== I79_017309 Nucleosome-binding protein 1, Cricetulus griseus ==

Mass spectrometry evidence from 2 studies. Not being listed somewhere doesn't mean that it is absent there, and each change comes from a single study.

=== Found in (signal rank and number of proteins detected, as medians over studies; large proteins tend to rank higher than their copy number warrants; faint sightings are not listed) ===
* CHO-K1 cells — no. 430 of 910 (1 study)
* CHO cells — no. 620 of 1100 (1 study)

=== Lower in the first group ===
* CHO-K1 cells from 2 L bioreactor fed-batch cultivations; day 7 vs day 3 of fed-batch cultivation: 2.1× (n=3)